== Autophagy-related protein 24 (Tb927.9.13380) in Trypanosoma brucei [Tb927.9.13380:mRNA-p1] ==

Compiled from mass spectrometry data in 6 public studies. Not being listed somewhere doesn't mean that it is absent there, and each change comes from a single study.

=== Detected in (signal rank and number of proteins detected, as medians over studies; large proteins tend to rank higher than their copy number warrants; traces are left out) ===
- bloodstream form | no. 130 of 3900 (1 study)
- cultured cells | no. 280 of 3700 (4 studies, 110 to 800)

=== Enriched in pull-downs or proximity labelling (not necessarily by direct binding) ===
- streptavidin pull-downs of biotinylated proteins from Trypanosoma brucei bloodstream-form cells | PABP1-TurboID pull-down vs untagged wild-type control | quantified only in PABP1 bait (n=3)